# APXT, L-ascorbate peroxidase T, chloroplastic in Arabidopsis thaliana

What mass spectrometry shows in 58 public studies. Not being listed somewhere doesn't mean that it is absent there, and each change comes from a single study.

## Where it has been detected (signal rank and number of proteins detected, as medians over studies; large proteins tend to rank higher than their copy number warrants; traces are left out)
- rosette; rank 490 of 2700 (4 studies, 200 to 1300)
- shoot; rank 630 of 4400 (5 studies, 160 to 3700)
- leaf; rank 500 of 2500 (15 studies, middle half 340 to 710)
- whole plant; rank 900 of 5600 (4 studies, 240 to 3700)
- seedling (Arabidopsis thaliana with Actinacidiphila cocklensis); rank 820 of 2400 (1 study)
- seedling; rank 1100 of 4100 (16 studies, middle half 480 to 1500)
- seedling (Arabidopsis thaliana with Actinacidiphila bryophytorum); rank 860 of 2400 (1 study)
- leaf epidermis (Arabidopsis thaliana with Fusarium graminearum); rank 1300 of 3600 (1 study)
- leaf epidermis; rank 1400 of 3700 (1 study)
- mature pollen; rank 1500 of 3700 (1 study)
- seed; rank 2200 of 7800 (1 study)
- cell suspension culture; rank 1800 of 4800 (1 study)
- dry seed; rank 1700 of 2800 (1 study)

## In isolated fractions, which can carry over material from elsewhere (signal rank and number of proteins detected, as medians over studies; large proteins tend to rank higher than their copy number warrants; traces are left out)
- chloroplasts; rank 63 of 3700 (1 study)
- shoot, thylakoids; rank 99 of 2600 (1 study)
- leaf, chloroplasts; rank 93 of 1400 (1 study)
- thylakoid, stroma lamellae; rank 53 of 410 (1 study)
- leaf, thylakoid BN-PAGE band 1; rank 80 of 460 (1 study)
- leaf, thylakoid BN-PAGE band 2; rank 79 of 440 (1 study)
- thylakoid, grana; rank 59 of 240 (1 study)
- leaf, thylakoid BN-PAGE band 3; rank 100 of 380 (1 study)
- leaf, thylakoid membranes; rank 210 of 1100 (3 studies, 94 to 220)
- seed, monosomes; rank 1400 of 6300 (1 study)
- seed, polysomes; rank 1500 of 5300 (1 study)

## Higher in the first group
- Cvi-0 vs Col-0, imbibed seeds, polysomal fraction, in seeds of Arabidopsis thaliana accession Cvi-0 vs seeds of Arabidopsis thaliana accession Col-0: 3.1-fold (n=3)
- 24 h white light vs 0 h (etiolated), in whole seedlings of Arabidopsis thaliana Col-0 grown 3 days in the dark: 1.8-fold (n=3)
- 48 h white light vs 0 h (etiolated), in whole seedlings of Arabidopsis thaliana Col-0 grown 3 days in the dark: 3.1-fold (n=3)
- 72 h white light vs 0 h (etiolated), in whole seedlings of Arabidopsis thaliana Col-0 grown 3 days in the dark: 5-fold (n=3)
- 96 h white light vs 0 h (etiolated), in whole seedlings of Arabidopsis thaliana Col-0 grown 3 days in the dark: 5.5-fold (n=3)
- light-grown vs dark-grown, in Arabidopsis thaliana cell suspension cultures: 1.9-fold (n=4)
- carbon starvation vs control with carbon, in Arabidopsis thaliana Col-0 plants: 2.8-fold (n=4)
- nitrogen starvation vs control with nitrogen, in atg7 knockout, in Arabidopsis thaliana plants: 1.6-fold (n=4)
- carbon starvation vs control with carbon, in atg8 nine-gene mutant, in Arabidopsis thaliana plants: 2.4-fold (n=4)

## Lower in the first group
- pNHP2 line vs wild type, in leaves of 28-day-old Arabidopsis thaliana plants: 1.6-fold (n=3)
- imbibed (48 h) vs after-ripened seeds, monosomal fraction, in seeds of Arabidopsis thaliana accession Col-0: 4.2-fold (n=3)
- imbibed (48 h) vs after-ripened seeds, monosomal fraction, in seeds of Arabidopsis thaliana accession Cvi-0: 1.9-fold (n=3)
- clpc1 mutant vs wild type, in seedlings of Arabidopsis thaliana Col-0: 1.8-fold (n=3)
- gun1-101 clpc1 double mutant (20 days) vs wild type (11 days), in seedlings of Arabidopsis thaliana Col-0: 4-fold (n=3)
- 150 mM NaCl for 2 days vs untreated, in Col-0, in seedlings of Arabidopsis thaliana Col-0: 5.1-fold (n=3)
- 150 mM NaCl for 2 days vs untreated, in bes1-D, in seedlings of Arabidopsis thaliana bes1-D mutant: 4.1-fold (n=3)
- rof1 rof2 double mutant vs wild type, both at 22 °C, in rof1 rof2 double mutant Arabidopsis thaliana seedlings vs wild-type Arabidopsis thaliana seedlings: 2.1-fold (n=3)
- lincomycin vs untreated, in Col-0, in 6-day-old Arabidopsis thaliana Col-0 seedlings: 11-fold (n=3)
- var1-1 mutant vs wild type, under cold stress at 12 °C, in whole Arabidopsis thaliana plants: 3-fold (n=3)
- proUBQ10::sfGFP-MfnG (OMY-producing) vs wild type, in shoots of 14-day-old Arabidopsis thaliana seedlings grown on MS Gelzan plates: 1.9-fold (n=3)

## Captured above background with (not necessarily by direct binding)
- SWP73B-YFP pull-down vs YFP-only control, in anti-GFP pull-downs from three-week-old Arabidopsis thaliana plants: 3.9-fold (n=6)
- SWI3D-YFP pull-down vs YFP-only control, in anti-GFP pull-downs from three-week-old Arabidopsis thaliana plants: 3.6-fold (n=3)